**SAUSA300_2030, Putative membrane protein, Staphylococcus aureus**

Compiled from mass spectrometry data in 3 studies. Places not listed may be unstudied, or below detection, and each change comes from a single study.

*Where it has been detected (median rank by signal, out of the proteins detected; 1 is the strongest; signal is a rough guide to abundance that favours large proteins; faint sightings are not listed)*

• cultured cells — #1200 of 1900 (1 study)

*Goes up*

• Staphylococcus aureus USA300 JE2 transposon mutants grown overnight in Todd Hewitt broth; Stk1 (pknB) disruption vs control sdrE disruption: 2.4× (n=4)
• Staphylococcus aureus JE2 (MRSA) cultures grown on agar; growth in milk vs growth on bovine serum: 2× (n=5)